**Pyrroline-5-carboxylate reductase (PYCR1), Canis lupus**

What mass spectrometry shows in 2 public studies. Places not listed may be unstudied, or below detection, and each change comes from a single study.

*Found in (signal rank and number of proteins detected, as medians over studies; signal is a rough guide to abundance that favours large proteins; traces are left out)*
• endothelial colony-forming cells  #310 of 7200 (1 study)

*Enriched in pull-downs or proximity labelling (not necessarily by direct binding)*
• anti-GFP pull-downs from MDCK-C7 cells expressing tagged human claudins or GFP; claudin 10b pull-down vs GFP alone: 3× (n=4)
• anti-GFP pull-downs from MDCK-C7 cells expressing tagged human claudins or GFP; claudin 12 pull-down vs GFP alone: 2.3× (n=4)
• anti-GFP pull-downs from MDCK-C7 cells expressing tagged human claudins or GFP; claudin 2 pull-down vs GFP alone: 2× (n=4)
• anti-GFP pull-downs from MDCK-C7 cells expressing tagged human claudins or GFP; claudin 9 pull-down vs GFP alone: 2.3× (n=4)